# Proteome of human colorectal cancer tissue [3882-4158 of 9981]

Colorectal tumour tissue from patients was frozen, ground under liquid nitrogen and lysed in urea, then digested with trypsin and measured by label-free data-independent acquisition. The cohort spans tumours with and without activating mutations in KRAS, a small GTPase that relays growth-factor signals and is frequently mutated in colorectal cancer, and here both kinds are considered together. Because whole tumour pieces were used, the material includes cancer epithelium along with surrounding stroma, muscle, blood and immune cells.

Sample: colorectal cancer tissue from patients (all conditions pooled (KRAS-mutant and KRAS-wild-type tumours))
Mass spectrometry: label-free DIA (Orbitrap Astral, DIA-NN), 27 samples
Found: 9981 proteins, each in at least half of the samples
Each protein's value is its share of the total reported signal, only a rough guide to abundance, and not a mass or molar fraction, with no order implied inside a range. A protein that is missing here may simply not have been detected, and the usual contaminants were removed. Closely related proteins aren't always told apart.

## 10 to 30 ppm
symbol	description
ABCC12	ATP-binding cassette sub-family C member 12
ABI3	ABI gene family member 3
ABL1	Tyrosine-protein kinase ABL1
ABO	Histo-blood group ABO system transferase
ACAP1	Arf-GAP with coiled-coil, ANK repeat and PH domain-containing protein 1
ACAP2	Arf-GAP with coiled-coil, ANK repeat and PH domain-containing protein 2
ACOT2	Acyl-coenzyme A thioesterase 2, mitochondrial
ACOT8	Acyl-coenzyme A thioesterase 8
ACTR10	Actin-related protein 10
ACYP1	Acylphosphatase-1
ACYP2	Acylphosphatase-2
ADAM17	Disintegrin and metalloproteinase domain-containing protein 17
ADNP	Activity-dependent neuroprotector homeobox protein
AFG2A	ATPase family gene 2 protein homolog A
AGPAT3	1-acyl-sn-glycerol-3-phosphate acyltransferase gamma
AKAP13	A-kinase anchor protein 13
AKT1	RAC-alpha serine/threonine-protein kinase
ALG13	UDP-N-acetylglucosamine transferase subunit ALG13
ALG8	Dolichyl pyrophosphate Glc1Man9GlcNAc2 alpha-1,3-glucosyltransferase
ALOX5	Polyunsaturated fatty acid 5-lipoxygenase
AMBRA1	Activating molecule in BECN1-regulated autophagy protein 1
ANKHD1	Ankyrin repeat and KH domain-containing protein 1
ANKRD31	Ankyrin repeat domain-containing protein 31
ANKRD44	Serine/threonine-protein phosphatase 6 regulatory ankyrin repeat subunit B
AQR	RNA helicase aquarius
ARAP1	Arf-GAP with Rho-GAP domain, ANK repeat and PH domain-containing protein 1
ARFIP2	Arfaptin-2
ARHGAP4	Rho GTPase-activating protein 4
ARHGAP45	Rho GTPase-activating protein 45
ARL15	ADP-ribosylation factor-like protein 15
ARL6IP4	ADP-ribosylation factor-like protein 6-interacting protein 4
ARRDC1	Arrestin domain-containing protein 1
ATG16L1	Autophagy-related protein 16-1
ATP6AP1	V-type proton ATPase subunit S1
ATXN3	Ataxin-3
B3GNT3	N-acetyllactosaminide beta-1,3-N-acetylglucosaminyltransferase 3
B3GNT7	UDP-GlcNAc:betaGal beta-1,3-N-acetylglucosaminyltransferase 7
BAG1	BAG family molecular chaperone regulator 1
BBX	HMG box transcription factor BBX
BCAM	Basal cell adhesion molecule
BCL2L1	Bcl-2-like protein 1
BCS1L	Mitochondrial chaperone BCS1
BECN1	Beclin-1
BET1L	BET1-like protein
BLTP2	Bridge-like lipid transfer protein family member 2
BRD3	Bromodomain-containing protein 3
BRD4	Bromodomain-containing protein 4
C8G	Complement component C8 gamma chain
CALB2	Calretinin
CAPN9	Calpain-9
CASP5	Caspase-5
CASP8	Caspase-8
CBFB	Core-binding factor subunit beta
CCNA2	Cyclin-A2
CD109	CD109 antigen
CD58	Lymphocyte function-associated antigen 3
CDC42EP1	Cdc42 effector protein 1
CDC42EP4	Cdc42 effector protein 4
CDK6	Cyclin-dependent kinase 6
CERS2	Ceramide synthase 2
CFAP298	Cilia- and flagella-associated protein 298
CHGB	Secretogranin-1
CHRAC1	Chromatin accessibility complex protein 1
CLEC16A	Protein CLEC16A
CLPTM1L	Lipid scramblase CLPTM1L
CMYA5	Cardiomyopathy-associated protein 5
COG5	Conserved oligomeric Golgi complex subunit 5
COMMD9	COMM domain-containing protein 9
CPSF3	Cleavage and polyadenylation specificity factor subunit 3
CPSF4	Cleavage and polyadenylation specificity factor subunit 4
CREG1	Protein CREG1
CTDP1	RNA polymerase II subunit A C-terminal domain phosphatase
CYBC1	Cytochrome b-245 chaperone 1
DCAKD	Dephospho-CoA kinase domain-containing protein
DCP1A	mRNA-decapping enzyme 1A
DCTN5	Dynactin subunit 5
DDX24	ATP-dependent RNA helicase DDX24
DEFA5	Defensin alpha 5
DHCR24	Delta(24)-sterol reductase
DHX38	Pre-mRNA-splicing factor ATP-dependent RNA helicase PRP16
DIP2B	Disco-interacting protein 2 homolog B
DIS3L2	DIS3-like exonuclease 2
DLGAP4	Disks large-associated protein 4
DMAC1	Distal membrane-arm assembly complex protein 1
DNAJA4	DnaJ homolog subfamily A member 4
DNAJC5	DnaJ homolog subfamily C member 5
DPF2	Zinc finger protein ubi-d4
DUOX2	Dual oxidase 2
EARS2	Nondiscriminating glutamyl-tRNA synthetase EARS2, mitochondrial
ECHDC2	Enoyl-CoA hydratase domain-containing protein 2, mitochondrial
EDEM3	ER degradation-enhancing alpha-mannosidase-like protein 3
EEFSEC	Selenocysteine-specific elongation factor
EIF1AD	Probable RNA-binding protein EIF1AD
EIF2AK4	eIF-2-alpha kinase GCN2
EIF2B2	Translation initiation factor eIF2B subunit beta
EIF2B4	Translation initiation factor eIF2B subunit delta
ELAVL2	ELAV-like protein 2
ELP2	Elongator complex protein 2
EMILIN2	EMILIN-2
ERBB2	Receptor tyrosine-protein kinase erbB-2
EXOSC2	Exosome complex component RRP4
FAM193A	Protein FAM193A
FAM210A	Protein FAM210A
FAM50A	Protein FAM50A
FAP	Prolyl endopeptidase FAP
FAT1	Protocadherin Fat 1
FBXL8	F-box/LRR-repeat protein 8
FDFT1	Squalene synthase
FGD4	FYVE, RhoGEF and PH domain-containing protein 4
FLYWCH2	FLYWCH family member 2
FYCO1	FYVE and coiled-coil domain-containing protein 1
GADD45GIP1	Large ribosomal subunit protein mL64
GALC	Galactocerebrosidase
GALNT12	Polypeptide N-acetylgalactosaminyltransferase 12
GBF1	Golgi-specific brefeldin A-resistance guanine nucleotide exchange factor 1
GCLM	Glutamate--cysteine ligase regulatory subunit
GLA	Alpha-galactosidase A
GOLGA5	Golgin subfamily A member 5
GPC4	Glypican-4
HACD2	Very-long-chain (3R)-3-hydroxyacyl-CoA dehydratase 2
HBS1L	HBS1-like protein
HCK	Tyrosine-protein kinase HCK
HDDC2	5'-deoxynucleotidase HDDC2
HINT3	Adenosine 5'-monophosphoramidase HINT3
HK3	Hexokinase-3
HLA-DPA1	HLA class II histocompatibility antigen, DP alpha 1 chain
HLA-DQA1	HLA class II histocompatibility antigen, DQ alpha 1 chain
HLA-H	Putative HLA class I histocompatibility antigen, alpha chain H
HSP90AA4P	Putative heat shock protein HSP 90-alpha A4
HSPA4L	Heat shock 70 kDa protein 4L
HTT	Huntingtin
IBA57	Iron-sulfur cluster assembly factor IBA57, mitochondrial
ICA1	Islet cell autoantigen 1
IGFBP3	Insulin-like growth factor-binding protein 3
IGHV4-4	Immunoglobulin heavy variable 4-4
IGLV3-21	Immunoglobulin lambda variable 3-21
IL4I1	L-amino-acid oxidase
IRF6	Interferon regulatory factor 6
ITGA7	Integrin alpha-7
ITM2C	Integral membrane protein 2C
ITPRID2	Protein ITPRID2
KCNAB2	Voltage-gated potassium channel subunit beta-2
KDM1A	Lysine-specific histone demethylase 1A
KLKB1	Plasma kallikrein
LAGE3	EKC/KEOPS complex subunit LAGE3
LDHD	Probable D-lactate dehydrogenase, mitochondrial
LGALSL	Galectin-related protein
LIG1	DNA ligase 1
LMAN2L	VIP36-like protein
LPXN	Leupaxin
LSG1	Large subunit GTPase 1 homolog
LSM14B	Protein LSM14 homolog B
LUC7L	Putative RNA-binding protein Luc7-like 1
MAD2L1	Mitotic spindle assembly checkpoint protein MAD2A
MANBA	Beta-mannosidase
MFF	Mitochondrial fission factor
MGMT	Methylated-DNA--protein-cysteine methyltransferase
MLXIPL	Carbohydrate-responsive element-binding protein
MMGT1	ER membrane protein complex subunit 5
MRI1	Methylthioribose-1-phosphate isomerase
MROH1	Maestro heat-like repeat-containing protein family member 1
MRPL2	Large ribosomal subunit protein uL2m
MRPS15	Small ribosomal subunit protein uS15m
MTMR11	Myotubularin-related protein 11
MYD88	Myeloid differentiation primary response protein MyD88
NBAS	NBAS subunit of NRZ tethering complex
NBEAL2	Neurobeachin-like protein 2
NCAPD2	Condensin complex subunit 1
NCOR1	Nuclear receptor corepressor 1
NEU1	Sialidase-1
NHSL3	NHS-like protein 3
NKIRAS2	NF-kappa-B inhibitor-interacting Ras-like protein 2
NOP16	Nucleolar protein 16
NXT1	NTF2-related export protein 1
OAS1	2'-5'-oligoadenylate synthase 1
ODR4	Protein odr-4 homolog
ORMDL3	ORM1-like protein 3
OSBPL11	Oxysterol-binding protein-related protein 11
PAK6	Serine/threonine-protein kinase PAK 6
PAN2	PAN2-PAN3 deadenylation complex catalytic subunit PAN2
PARS2	Probable proline--tRNA ligase, mitochondrial
PDCD2L	Programmed cell death protein 2-like
PDF	Peptide deformylase, mitochondrial
PDPK1	3-phosphoinositide-dependent protein kinase 1
PHF14	PHD finger protein 14
PHF6	PHD finger protein 6
PIN4	Peptidyl-prolyl cis-trans isomerase NIMA-interacting 4
PLBD2	Putative phospholipase B-like 2
PLK2	Serine/threonine-protein kinase PLK2
PNKP	Bifunctional polynucleotide phosphatase/kinase
POLR1A	DNA-directed RNA polymerase I subunit RPA1
POLR2G	DNA-directed RNA polymerase II subunit RPB7
PPHLN1	Periphilin-1
PPP1R10	Serine/threonine-protein phosphatase 1 regulatory subunit 10
PPP1R9B	Neurabin-2
PPP4R2	Serine/threonine-protein phosphatase 4 regulatory subunit 2
PPP4R3A	Serine/threonine-protein phosphatase 4 regulatory subunit 3A
PPP6R1	Serine/threonine-protein phosphatase 6 regulatory subunit 1
PRPF38A	Pre-mRNA-splicing factor 38A
PRR15	Proline-rich protein 15
PRSS8	Prostasin
PSMG3	Proteasome assembly chaperone 3
PTK2B	Protein-tyrosine kinase 2-beta
PTPRN2	Receptor-type tyrosine-protein phosphatase N2
PWP2	Periodic tryptophan protein 2 homolog
RAP1GAP2	Rap1 GTPase-activating protein 2
RASIP1	Ras-interacting protein 1
RBM26	RNA-binding protein 26
RBM28	RNA-binding protein 28
RBPMS	RNA-binding protein with multiple splicing
RFK	Riboflavin kinase
RGS10	Regulator of G-protein signaling 10
RIGI	Antiviral innate immune response receptor RIG-I
RNASEH2C	Ribonuclease H2 subunit C
ROMO1	Reactive oxygen species modulator 1
SAT2	Thialysine N-epsilon-acetyltransferase
SCO2	Protein SCO2 homolog, mitochondrial
SCRN2	Secernin-2
SELENOI	Ethanolaminephosphotransferase 1
SELENOM	Selenoprotein M
SERPINA7	Thyroxine-binding globulin
SHPK	Sedoheptulokinase
SLC1A4	Neutral amino acid transporter A
SLC27A2	Long-chain fatty acid transport protein 2
SLC27A3	Long-chain fatty acid transport protein 3
SLC7A1	High affinity cationic amino acid transporter 1
SLC7A5	Large neutral amino acids transporter small subunit 1
SLFN5	Schlafen family member 5
SMAP	Small acidic protein
SMAP2	Stromal membrane-associated protein 2
SMARCC1	SWI/SNF complex subunit SMARCC1
SNX17	Sorting nexin-17
SNX7	Sorting nexin-7
ST6GALNAC6	Alpha-N-acetylgalactosaminide alpha-2,6-sialyltransferase 6
STK38	Serine/threonine-protein kinase 38
STRIP1	Striatin-interacting protein 1
STX3	Syntaxin-3
SULT2B1	Sulfotransferase 2B1
TAF9	Transcription initiation factor TFIID subunit 9
TBC1D9B	TBC1 domain family member 9B
TBCE	Tubulin-specific chaperone E
TCP11L1	T-complex protein 11-like protein 1
TDG	G/T mismatch-specific thymine DNA glycosylase
TDP2	Tyrosyl-DNA phosphodiesterase 2
TEX261	Protein TEX261
TFCP2	Alpha-globin transcription factor CP2
THG1L	Probable tRNA(His) guanylyltransferase
THOC1	THO complex subunit 1
TMEM115	Transmembrane protein 115
TMEM119	Transmembrane protein 119
TMEM123	Porimin
TNPO2	Transportin-2
TPD52L1	Tumor protein D53
TRIM34	E3 ubiquitin-protein ligase TRIM34
TRIR	Telomerase RNA component interacting RNase
UBE4A	Ubiquitin conjugation factor E4 A
UNC80	Protein unc-80 homolog
VAMP2	Vesicle-associated membrane protein 2
VAV2	Guanine nucleotide exchange factor VAV2
VCPIP1	Deubiquitinating protein VCPIP1
VPS16	Vacuolar protein sorting-associated protein 16 homolog
VPS18	Vacuolar protein sorting-associated protein 18 homolog
VPS37B	Vacuolar protein sorting-associated protein 37B
VPS50	Syndetin
VPS53	Vacuolar protein sorting-associated protein 53 homolog
WDR18	WD repeat-containing protein 18
WDR70	WD repeat-containing protein 70
WEE1	Wee1-like protein kinase
WNK1	Serine/threonine-protein kinase WNK1
WNK2	Serine/threonine-protein kinase WNK2
XPOT	Exportin-T
YTHDC1	YTH domain-containing protein 1
YTHDF3	YTH domain-containing family protein 3
YY1	Transcriptional repressor protein YY1
ZC3H14	Zinc finger CCCH domain-containing protein 14
ZCCHC8	Zinc finger CCHC domain-containing protein 8
ZMAT2	Zinc finger matrin-type protein 2